**Ribonuclease 3 (rnc), Bacillus subtilis**

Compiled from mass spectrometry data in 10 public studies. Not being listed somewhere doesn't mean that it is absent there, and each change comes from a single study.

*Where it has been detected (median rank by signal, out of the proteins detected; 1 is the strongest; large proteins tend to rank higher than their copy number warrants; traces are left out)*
cultured cells; #430 of 1700 (7 studies, 120 to 720)
pellicle biofilm; #660 of 2500 (1 study)
spores; #700 of 1500 (2 studies, 680 to 710)

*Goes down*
3% ethanol (60 min) vs untreated [Bacillus subtilis PY79 wild-type cells]: 1.6x (n=3)
3% ethanol (60 min) vs untreated, in rsbRA/rsbS stop-codon strain [Bacillus subtilis PY79 cells with stop codons in rsbRA and rsbS and deletion of other stressosome components]: 1.7x (n=3)
transition phase vs late exponential phase, wild type [Bacillus subtilis 168 cells grown in LB]: 1.5x (n=4)
20 h vs 8 h of biofilm growth [pellicle biofilm of Bacillus subtilis NCIB 3610]: 2.8x (n=3)
32 h vs 8 h of biofilm growth [pellicle biofilm of Bacillus subtilis NCIB 3610]: 3.2x (n=3)